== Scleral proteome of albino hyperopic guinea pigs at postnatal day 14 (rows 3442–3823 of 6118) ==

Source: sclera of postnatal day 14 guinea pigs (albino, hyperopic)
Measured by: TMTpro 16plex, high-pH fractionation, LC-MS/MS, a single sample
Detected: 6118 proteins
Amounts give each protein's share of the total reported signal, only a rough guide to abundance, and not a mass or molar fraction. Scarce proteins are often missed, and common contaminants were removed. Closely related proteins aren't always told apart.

Symbol	Accession	Description	Amount (ppm)
NUP35	H0VK95	Nucleoporin NUP53	48
NUP37	H0VK87	WD_REPEATS_REGION domain-containing protein	48
C1QA	A0A286XXT2	Adiponectin C	47
A0A286Y5U5	A0A286Y5U5	DH domain-containing protein	47
TMEM230	H0VE60	Uncharacterized protein	47
FMNL3	A0A286XR14	Uncharacterized protein	47
RFC4	H0VIM1	AAA domain-containing protein	47
MRPL11	H0UUG8	Uncharacterized protein	47
PPP4R3A	H0V1P7	Protein phosphatase 4 regulatory subunit 3A	47
DIP2A	H0V1Q4	DMAP-interaction domain-containing protein	47
SDHAF4	H0V993	Uncharacterized protein	47
GLTP	A0A286XDL0	GLTP domain-containing protein	47
LNPK	H0VI51	zinc_ribbon_10 domain-containing protein	47
AGPAT2	H0WC69	1-acyl-sn-glycerol-3-phosphate acyltransferase	47
NDUFB7	H0VR11	Uncharacterized protein	47
Irf3	H0VXN2	IRF tryptophan pentad repeat domain-containing protein	47
VKORC1	H0V7H8	VKc domain-containing protein	47
NDUFA4L2	A0A286X8J7	Uncharacterized protein	47
MYOM3	A0A286Y304	Uncharacterized protein	47
SEC24B	A0A286XFX5	Uncharacterized protein	47
TIMM10	A0A286XBE7	zf-Tim10_DDP domain-containing protein	47
Fam192a	A0A286XW80	Nefa_Nip30_N domain-containing protein	47
NDUFB3	A0A286XBP3	Uncharacterized protein	47
GLB1	H0V396	Galactosidase beta 1	47
DUT	H0WA69	dUTPase domain-containing protein	47
Ubxn7	H0VI81	UBX domain-containing protein 7	47
HSPA13	H0VB14	Uncharacterized protein	47
PTPRD	A0A286XB73	Protein tyrosine phosphatase, receptor type D	47
MRPL46	A0A286Y195	MRP-L46 domain-containing protein	47
ARHGEF17	A0A286Y593	DH domain-containing protein	47
OSBPL9	A0A286Y4K7	Oxysterol-binding protein	47
PIK3R4	H0VAB0	Phosphoinositide-3-kinase regulatory subunit 4	47
NEB	H0V4T7	Nebulin	47
SLC30A7	A0A2P1ERA6	Zinc transporter ZnT7	47
SNAPIN	A0A286XWJ8	SNARE-associated protein Snapin	47
ERG28	H0V5W7	Uncharacterized protein	47
SLC30A5	H0V241	Uncharacterized protein	47
Tgoln2	A0A286XRQ9	Uncharacterized protein	47
SPNS1	H0UXJ0	MFS domain-containing protein	47
COL4A1	H0VVV4	Collagen IV NC1 domain-containing protein	47
POLR2D	H0UYV9	RPOL4c domain-containing protein	47
VPS36	H0VC30	GLUE N-terminal domain-containing protein	46
SH3GLB2	H0V2E0	Uncharacterized protein	46
RABGAP1	A0A286XH93	Uncharacterized protein	46
QSOX2	H0VLJ8	Sulfhydryl oxidase	46
CYP27A1	H0UW46	Uncharacterized protein	46
Map2k2	H0VU84	Protein kinase domain-containing protein	46
PITHD1	H0VCT1	PITH domain-containing protein	46
PTGES	A0A286XGP9	Uncharacterized protein	46
PPP1R10	H0VT98	Uncharacterized protein	46
EFR3A	A0A286XZP8	Uncharacterized protein	46
XRCC1	H0V649	Uncharacterized protein	46
NFXL1	H0VYQ1	RING-type domain-containing protein	46
RFTN1	H0VAI0	Uncharacterized protein	46
MEPCE	H0VXF6	Bin3-type SAM domain-containing protein	46
SF3B5	H0VLF5	Splicing factor 3B subunit 5	46
ATP5F1D	A0A286X890	ATP-synt_DE_N domain-containing protein	46
CREB1	H0VHN6	Uncharacterized protein	46
Mthfs	A0A286XK24	5-formyltetrahydrofolate cyclo-ligase	46
GPC3	H0UWP9	Uncharacterized protein	46
SLC1A5	H0V2W8	Amino acid transporter	46
GTF2F2	A0A286XX17	General transcription factor IIF subunit 2	46
PRXL2B	H0WBZ1	Uncharacterized protein	46
ZCCHC8	H0VQW8	CCHC-type domain-containing protein	46
BICC1	H0VTP7	BicC family RNA binding protein 1	46
AUH	H0UVD4	AU RNA binding methylglutaconyl-CoA hydratase	46
JPT2	A0A286XBV5	Uncharacterized protein	46
PLD3	H0VEW5	Uncharacterized protein	46
EIF1B	A0A286XEI7	SUI1 domain-containing protein	46
PDK2	H0W3I9	Protein-serine/threonine kinase	45
OPTN	H0VAE0	CCHC NOA-type domain-containing protein	45
LSM12	H0VME7	AD domain-containing protein	45
CTR9	H0VDN6	TPR_REGION domain-containing protein	45
DNAJB9	A0A286XF12	J domain-containing protein	45
LOC100728825	A0A286XPD4	Cytochrome c oxidase assembly factor 6 homolog	45
NFYC	H0V4D3	CBFD_NFYB_HMF domain-containing protein	45
AKAP8L	A0A286Y520	Uncharacterized protein	45
THOC5	A0A286Y0G3	Uncharacterized protein	45
Map6	A0A286X9E5	Uncharacterized protein	45
STRIP1	H0VM73	Uncharacterized protein	45
HIST1H1A	H0W6H9	H15 domain-containing protein	45
LYN	H0VJS5	Tyrosine-protein kinase	45
GMPR	H0VKD1	GMP reductase	45
PALD1	H0WCR5	PTPc_motif domain-containing protein	45
TRAPPC4	H0VNE8	Uncharacterized protein	45
ZNF706	A0A286XQY8	4F5 domain-containing protein	45
SCN7A	H0VQI0	Sodium channel protein	45
Cdc40	H0VI47	WD_REPEATS_REGION domain-containing protein	45
C12orf10	H0VX42	MYG1 exonuclease	45
LOC100723593	A0A286XGJ7	Carbonyl reductase (NADPH)	45
HEATR6	H0VSQ5	DUF4042 domain-containing protein	45
UBA3	A0A286XV72	Ubiquitin like modifier activating enzyme 3	45
SMAD1	H0VDS7	Mothers against decapentaplegic homolog	44
COMMD8	H0VSK8	COMM domain-containing protein	44
SLC39A7	H0W319	Uncharacterized protein	44
OSTC	A0A286XLI8	Uncharacterized protein	44
WTAP	A0A286XF29	Uncharacterized protein	44
PPP1R12C	A0A286X8Z4	Protein phosphatase 1 regulatory subunit	44
RBMS1	A0A286Y287	Uncharacterized protein	44
CPSF3	H0VIV6	Uncharacterized protein	44
RAB27A	A0A286Y462	Uncharacterized protein	44
PCYOX1L	H0WDI4	Prenylcys_lyase domain-containing protein	44
NEMF	H0VK43	Uncharacterized protein	44
GLB1L	H0V3H9	Glyco_hydro_35 domain-containing protein	44
CTNNA2	H0VUZ3	Catenin alpha 2	44
COL8A2	A0A286Y1F5	C1q domain-containing protein	44
Ube2f	H0V7M3	UBIQUITIN_CONJUGAT_2 domain-containing protein	44
TMEM201	H0W436	Uncharacterized protein	44
DLK1	A0A286XF51	Delta like non-canonical Notch ligand 1	44
IFT122	H0V4E1	WD_REPEATS_REGION domain-containing protein	44
DYNC1I1	H0VIB7	Dynein cytoplasmic 1 intermediate chain 1	44
A0A286Y126	A0A286Y126	Guanine nucleotide-binding protein subunit gamma	44
RBPJ	A0A286XP16	Uncharacterized protein	44
CHCHD4	A0A286XCX4	CHCH domain-containing protein	44
Sumf2	H0V928	FGE-sulfatase domain-containing protein	44
WFS1	H0WA64	Uncharacterized protein	44
AHCTF1	H0VE46	Uncharacterized protein	44
SLC27A6	H0UTJ3	AMP-binding domain-containing protein	44
UBQLN4	H0UYM9	Uncharacterized protein	44
ARHGEF10	H0WDL6	Rho guanine nucleotide exchange factor 10	44
CRYM	H0W2M4	Uncharacterized protein	44
CTSF	A0A286XP19	Uncharacterized protein	44
WDR18	H0VK32	WD_REPEATS_REGION domain-containing protein	44
DENND4C	A0A286XXU2	Uncharacterized protein	44
INTS3	H0VEN1	Integrator complex subunit 3	44
ABI2	A0A286XLP3	Uncharacterized protein	44
CLPB	A0A286XLF8	ANK_REP_REGION domain-containing protein	44
Exosc6	A0A286XEC1	RNase_PH domain-containing protein	44
TRAPPC13	H0VB56	Uncharacterized protein	44
MCRIP1	A0A286XYX6	Uncharacterized protein	44
CPSF2	H0VHZ1	Cleavage and polyadenylation specificity factor subunit 2	44
CAMK2G	A0A286XBZ6	Calcium/calmodulin dependent protein kinase II gamma	44
ITGA3	H0V174	Integrin_alpha2 domain-containing protein	44
EMB	H0W6Y6	Uncharacterized protein	44
NTRK3	A0A286XFZ6	Tyrosine-protein kinase receptor	44
ARHGEF7	A0A286XCV4	Uncharacterized protein	44
TMEM106B	A0A286XUC6	Uncharacterized protein	44
Npr3	A0A286XAJ9	ANF_receptor domain-containing protein	44
GPCPD1	H0VDJ9	Uncharacterized protein	44
ARMC6	H0V7M8	Uncharacterized protein	43
VEZF1	H0UZ06	Uncharacterized protein	43
CHCHD6	A0A286Y1L7	MICOS complex subunit	43
IST1	H0VMC7	Uncharacterized protein	43
FRZB	H0VSD2	Uncharacterized protein	43
TUSC3	A0A286XTZ8	Tumor suppressor candidate 3	43
TLK2	A0A286X9T8	Protein kinase domain-containing protein	43
SHOC2	H0VHX7	SHOC2, leucine rich repeat scaffold protein	43
TNPO2	A0A286XMZ5	Importin N-terminal domain-containing protein	43
WDR19	H0V2Q1	WD_REPEATS_REGION domain-containing protein	43
ATP9A	H0VM52	Phospholipid-transporting ATPase	43
VIPAS39	A0A286XUZ5	Vps16_C domain-containing protein	43
TPPP	A0A286XPX4	Uncharacterized protein	43
CLYBL	H0UZ87	HpcH_HpaI domain-containing protein	43
CRMP1	A0A286XFC0	Amidohydro-rel domain-containing protein	43
Washc1	A0A286XH06	WH2 domain-containing protein	43
ZC3H18	A0A286X800	C3H1-type domain-containing protein	43
ACTR1B	A0A286XG41	Uncharacterized protein	43
EIF4E2	H0V606	Uncharacterized protein	43
SNRPF	H0VPT6	Sm domain-containing protein	43
SORCS2	H0VXF5	PKD domain-containing protein	43
EIF2B2	H0VBP5	Uncharacterized protein	43
TOP3B	H0UX40	DNA topoisomerase	42
H0VQ88	H0VQ88	Uncharacterized protein	42
AIF1	H0UXP2	EF-hand domain-containing protein	42
NPC1	H0V7B5	SSD domain-containing protein	42
NAA25	A0A286XZ55	TPR_REGION domain-containing protein	42
Nup43	H0VHR8	WD_REPEATS_REGION domain-containing protein	42
DPY30	H0V7L1	Uncharacterized protein	42
EMILIN2	A0A286Y3V9	Uncharacterized protein	42
EIF2B5	H0VLH5	W2 domain-containing protein	42
FAM45A	H0VSS4	UDENN domain-containing protein	42
NDUFB5	A0A286XJ32	Uncharacterized protein	42
GLA	H0UU62	Alpha-galactosidase	42
LXN	H0UVN8	Uncharacterized protein	42
Prpf38b	A0A286XZD5	Uncharacterized protein	42
SHC1	H0W707	Uncharacterized protein	42
TMEM65	A0A286XX10	Transmembrane protein 65	42
XPOT	A0A286XKJ2	Exportin-T	42
PHLDA3	A0A286XZM9	PH domain-containing protein	42
MACROD1	H0VJU5	Macro domain-containing protein	42
PAPOLA	H0UZ14	Poly(A) polymerase alpha	42
CNOT11	A0A286Y2S4	Uncharacterized protein	42
GID8	H0VB38	Uncharacterized protein	42
LBP	A0A286X9J9	Uncharacterized protein	42
L3HYPDH	H0VR47	Uncharacterized protein	42
H0V8D3	H0V8D3	Immortalization up-regulated protein	42
RAB28	A0A286XI25	Uncharacterized protein	42
TST	H0VWC2	Sulfurtransferase	42
AP3S1	A0A286XAB5	Clat_adaptor_s domain-containing protein	42
NMT2	H0V248	Glycylpeptide N-tetradecanoyltransferase	42
MARK2	A0A286XGL6	Non-specific serine/threonine protein kinase	42
LOC100729272	A0A286XD50	40S ribosomal protein S4	41
PKP4	A0A286X833	Uncharacterized protein	41
CD93	H0W139	Uncharacterized protein	41
NCDN	H0VUV9	Neurochondrin	41
ELP3	H0V1K8	Elongator complex protein 3	41
NXN	H0V0B1	Thioredoxin domain-containing protein	41
RAB32	H0VQS6	RAB32, member RAS oncogene family	41
TGFB3	A0A286XP35	Transforming growth factor beta	41
Zc3h11a	A0A286X843	Uncharacterized protein	41
Fntb	A0A286XQ56	Protein farnesyltransferase subunit beta	41
LGALSL	A0A286Y1H2	Galectin	41
ATP6AP2	H0UUM8	Uncharacterized protein	41
Rpl22l1	H0VE45	Uncharacterized protein	41
Atl2	H0VP37	GB1/RHD3-type G domain-containing protein	41
CPSF1	H0VJ73	CPSF_A domain-containing protein	41
CNOT2	H0V3W4	NOT2_3_5 domain-containing protein	41
CDKN1B	A0A286Y5N1	Uncharacterized protein	41
ADI1	H0VZQ2	1,2-dihydroxy-3-keto-5-methylthiopentene dioxygenase	41
Akap13	H0VYJ9	A-kinase anchoring protein 13	41
FAM172A	H0VPW2	Family with sequence similarity 172 member A	41
NIPBL	H0VBQ8	Nipped-B protein	41
CDK2AP1	A0A286XGE0	Uncharacterized protein	41
PQBP1	A0A286X796	WW domain-containing protein	41
Pdlim2	H0W543	LIM zinc-binding domain-containing protein	41
Selenop	A0A286Y2Y3	SelP_N domain-containing protein	41
INPP4A	A0A286XJ00	Uncharacterized protein	41
MRPL15	A0A286XI02	Ribosomal_L18e/L15P domain-containing protein	41
TTL	A0A286XCC5	Uncharacterized protein	41
NECTIN2	A0A286XFD6	Uncharacterized protein	41
PIK3C2A	H0UT05	Uncharacterized protein	41
DIS3L2	H0V4X2	DIS3-like exonuclease 2	41
LSM7	H0VQ30	Sm domain-containing protein	41
NEDD4L	A0A286XGM8	Uncharacterized protein	41
REPS1	H0UUL0	Uncharacterized protein	40
PRPS1	A0A286Y3J6	Pribosyltran_N domain-containing protein	40
MANBAL	A0A286XUP1	Uncharacterized protein	40
Selenoh	A0A286XEJ5	Uncharacterized protein	40
PELP1	H0UTE9	Uncharacterized protein	40
HMBS	H0V7V0	Uncharacterized protein	40
Dcaf8	H0VS51	WD_REPEATS_REGION domain-containing protein	40
TAPBPL	H0VCE8	Uncharacterized protein	40
LOC100715495	H0UXG5	RING-type E3 ubiquitin transferase	40
GNB5	H0VNY0	WD_REPEATS_REGION domain-containing protein	40
Prkra	H0V1X9	Uncharacterized protein	40
DHCR7	A0A286XTN1	Uncharacterized protein	40
PTDSS1	H0V101	Phosphatidylserine synthase 1	40
NMNAT1	A0A286Y3F5	Nicotinamide-nucleotide adenylyltransferase	40
PIGK	H0VK70	GPI-anchor transamidase	40
Dusp3	A0A286XZT9	Dual specificity protein phosphatase	40
LOC100732171	A0A286Y1J7	C-X-C motif chemokine	40
FRMD8	H0VGE3	FERM domain-containing protein	40
UCHL5	H0UUF2	Ubiquitin carboxyl-terminal hydrolase	40
BABAM2	H0VM49	BRISC and BRCA1 A complex member 2	40
GOLPH3L	H0V5V3	Uncharacterized protein	40
ALPL	H0V961	Alkaline phosphatase	40
CCDC102A	H0VUJ5	Myosin_tail_1 domain-containing protein	40
P4HA3	H0V192	Fe2OG dioxygenase domain-containing protein	40
BORCS5	A0A286XIP6	Uncharacterized protein	40
DERL1	A0A286XPE9	Derlin	40
MT2A	A0A286XZF7	Metallothionein	39
LOC100718133	A0A286XHZ3	Ig-like domain-containing protein	39
BCAN	H0UZZ3	Uncharacterized protein	39
CHTOP	A0A286XGI7	FoP_duplication domain-containing protein	39
RPS6KA4	H0UUL4	Ribosomal protein S6 kinase	39
SPPL2A	H0VQB3	Uncharacterized protein	39
LOC100735003	H0W919	Charged multivesicular body protein 1B	39
LOC100714922	A0A286XHN7	Ion_trans domain-containing protein	39
QTRT1	H0W301	Queuine tRNA-ribosyltransferase catalytic subunit 1	39
ADAMTSL2	H0VBN1	PLAC domain-containing protein	39
NFATC1	A0A286X854	RHD domain-containing protein	39
FAM136A	A0A286XIQ2	Uncharacterized protein	39
NEGR1	H0W7N7	Uncharacterized protein	39
NDUFB4	A0A286XXR8	Uncharacterized protein	39
Pum3	H0VCL6	PUM-HD domain-containing protein	39
USP48	H0VCF0	Ubiquitin specific peptidase 48	39
TCP11L1	H0VVH3	Uncharacterized protein	39
Pes1	H0V162	Pescadillo homolog	39
SDC1	H0VDC2	Syndecan	39
C9orf78	H0VEA0	Uncharacterized protein	39
GATD1	H0W2L5	Uncharacterized protein	39
MRPL24	H0VRH3	KOW domain-containing protein	39
NADH4	Q9TEG2	NADH-ubiquinone oxidoreductase chain 4	39
ABHD12	H0V2C4	Hydrolase_4 domain-containing protein	39
Epdr1	A0A286XD54	Uncharacterized protein	39
ALDH1L1	H0V7T5	10-formyltetrahydrofolate dehydrogenase	39
Gcsh	H0VFU8	Glycine cleavage system H protein	39
POMGNT2	H0UWH4	Fibronectin type-III domain-containing protein	39
AIFM2	A0A286XNI7	Pyr_redox_2 domain-containing protein	39
TRIM2	H0V715	Uncharacterized protein	39
WDR45B	A0A286X7P3	Uncharacterized protein	39
LOC100727454	H0UTS2	Aldo_ket_red domain-containing protein	39
PEX14	H0VRC9	Pex14_N domain-containing protein	39
TXNDC9	A0A286X8L7	Thioredoxin domain-containing protein	39
DDI2	H0VVH1	DNA damage inducible 1 homolog 2	39
TTC21B	A0A286XHL1	Uncharacterized protein	39
TRNT1	H0VB05	Uncharacterized protein	39
NDRG4	A0A286XIN8	Uncharacterized protein	38
AGPAT4	H0V738	PlsC domain-containing protein	38
TRAPPC12	H0V676	TPR_REGION domain-containing protein	38
SEC11C	H0VKA8	Signal peptidase complex catalytic subunit SEC11	38
A0A286XBQ2	A0A286XBQ2	Arginine and glutamate rich 1	38
GPC6	A0A286XHB7	Uncharacterized protein	38
TMOD1	H0UU21	Uncharacterized protein	38
BBOX1	H0V3C9	Uncharacterized protein	38
BRI3BP	A0A286XWN3	Uncharacterized protein	38
KLC2	H0VS09	TPR_REGION domain-containing protein	38
Arl2bp	H0VJ39	ARL2_Bind_BART domain-containing protein	38
NUMBL	H0WDF9	PID domain-containing protein	38
MCM5	H0W6I8	DNA helicase	38
C1orf198	H0VKW8	DUF4706 domain-containing protein	38
Nol3	H0V4B5	CARD domain-containing protein	38
CAVIN4	H0V611	Uncharacterized protein	38
CNTFR	H0UWF8	Uncharacterized protein	38
ADCY2	H0VHN9	Adenylate cyclase	38
SSH3	H0VCR6	Uncharacterized protein	38
CPM	H0V2X2	Uncharacterized protein	38
RBM15	A0A286XS41	Uncharacterized protein	38
TMBIM6	H0UXZ2	Uncharacterized protein	38
MSI1	H0VL96	Uncharacterized protein	38
GGPS1	A0A286XEU2	Uncharacterized protein	38
SPAG7	H0V6U7	Sperm-associated antigen 7	38
ATP5MD	H0V555	ATP synthase membrane subunit k	38
CCS	H0VN65	HMA domain-containing protein	38
BLOC1S2	A0A286XAH2	Uncharacterized protein	38
TRAPPC9	H0V0S5	Uncharacterized protein	38
FOXK1	H0VQA5	Forkhead box K1	38
LOC100713599	A0A286Y689	Interferon-induced transmembrane protein 3	38
NUBP1	H0W187	Cytosolic Fe-S cluster assembly factor NUBP1	38
LMF1	H0VB00	Lipase maturation factor	38
INPPL1	A0A286XKL5	Uncharacterized protein	38
Hspb2	A0A286XTR7	SHSP domain-containing protein	38
UQCR10	H0VIM6	Uncharacterized protein	38
PIP4P1	A0A286XA00	Phosphatidylinositol-4,5-bisphosphate 4-phosphatase	37
Nop16	A0A286XPV2	Uncharacterized protein	37
MYBPC2	H0VYP7	Uncharacterized protein	37
ACE	H0UWL7	Angiotensin-converting enzyme	37
Sec14l2	H0VRE0	Uncharacterized protein	37
CFAP20	A0A286XLU6	DUF667 domain-containing protein	37
Sephs2	H0UWZ7	Uncharacterized protein	37
TMF1	H0VNE9	TMF_TATA_bd domain-containing protein	37
VPS51	H0W016	Uncharacterized protein	37
WDR70	H0VT97	WD_REPEATS_REGION domain-containing protein	37
ABHD6	A0A286XE15	AB hydrolase-1 domain-containing protein	37
SNRPC	H0VCM4	U1 small nuclear ribonucleoprotein C	37
NELFCD	A0A286XWU8	Uncharacterized protein	37
CHCHD2	H0VLD8	Uncharacterized protein	37
CARD19	H0VBQ3	Uncharacterized protein	37
COX7C	A0A286XIE8	Uncharacterized protein	37
CROCC	H0VAM7	Uncharacterized protein	37
CDH19	H0UU70	Uncharacterized protein	37
EI24	H0V9Q1	Uncharacterized protein	37
NDUFC1	A0A286XFM7	Uncharacterized protein	37
GLT8D1	H0UTK6	Uncharacterized protein	37
MIEN1	A0A286XAW2	Uncharacterized protein	37
HSPBP1	A0A286XFI2	Fes1 domain-containing protein	37
PSMB9	H0UXT0	Proteasome subunit beta	37
ATP6V0A2	H0UVG5	V-type proton ATPase subunit a	37
EXTL2	A0A286Y4A7	Glyco_transf_64 domain-containing protein	37
CWC15	H0V7D0	Uncharacterized protein	37
SEPT10	H0V3C8	Septin-type G domain-containing protein	37
Hs2st1	H0V4G7	Uncharacterized protein	37
Psmd9	H0W4B4	PDZ domain-containing protein	37
SCAMP4	H0W5L6	Secretory carrier-associated membrane protein	37
Nudt4	H0VCN6	Nudix hydrolase domain-containing protein	37
EP300	H0V5G4	Uncharacterized protein	37
MAP3K7	A0A286XTU4	Mitogen-activated protein kinase kinase kinase 7	37
LOC100717716	H0VT99	Sulfatase domain-containing protein	37
ENY2	H0VI67	Transcription and mRNA export factor ENY2	37
IFT27	H0VYD3	Uncharacterized protein	37
STRN4	H0UVC4	WD_REPEATS_REGION domain-containing protein	37
MFAP2	H0W668	ShKT domain-containing protein	37
GPN1	H0V2Z1	GPN-loop GTPase	37
PTGS1	H0V9X9	EGF-like domain-containing protein	37
MCM3	H0UUX1	DNA helicase	37
SSBP1	A0A286XKF6	Uncharacterized protein	37
LOC100713070	A0A286XZ75	Uncharacterized protein	36
MAX	A0A286XSE1	BHLH domain-containing protein	36
NT5C	A0A286XPX3	Uncharacterized protein	36
GPAT4	A0A286X7W1	PlsC domain-containing protein	36
ARID1A	H0VGS4	ARID domain-containing protein	36
CDC73	H0V2X4	Uncharacterized protein	36
TMUB1	A0A286XKL8	Ubiquitin-like domain-containing protein	36
CDH1	H0VKP0	Uncharacterized protein	36
NADK2	H0VNF4	NAD kinase 2, mitochondrial	36
ACAD11	H0W6P3	Uncharacterized protein	36
DSE	H0V0T0	DUF4962 domain-containing protein	36
Tomm5	A0A286X9E6	Uncharacterized protein	36
PDE12	H0UWM0	Endo/exonuclease/phosphatase domain-containing protein	36
TOX4	H0W3D9	HMG box domain-containing protein	36
FGF2	H0V5B9	Fibroblast growth factor	36
Raver1	H0UV82	Uncharacterized protein	36